Title: ddx1 (ATP-dependent RNA helicase DDX1) in Xenopus laevis

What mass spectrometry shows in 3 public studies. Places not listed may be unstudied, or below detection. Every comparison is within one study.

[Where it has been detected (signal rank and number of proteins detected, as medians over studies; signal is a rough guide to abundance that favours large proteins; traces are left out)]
* oocytes: #570 of 5100 (1 study)

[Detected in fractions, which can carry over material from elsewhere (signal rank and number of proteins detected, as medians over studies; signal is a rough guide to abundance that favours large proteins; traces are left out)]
* egg extract, sucrose gradient fraction: #370 of 2000 (1 study)

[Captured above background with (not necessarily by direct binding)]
* hnRNP antibody IP vs control IgG IP — immunoprecipitates from size-exclusion void fractions of formaldehyde-crosslinked stage II Xenopus laevis oocyte lysate — 3.6× (n=4)
* Staufen antibody IP vs control IgG IP — immunoprecipitates from size-exclusion void fractions of formaldehyde-crosslinked stage II Xenopus laevis oocyte lysate — 5.3× (n=4)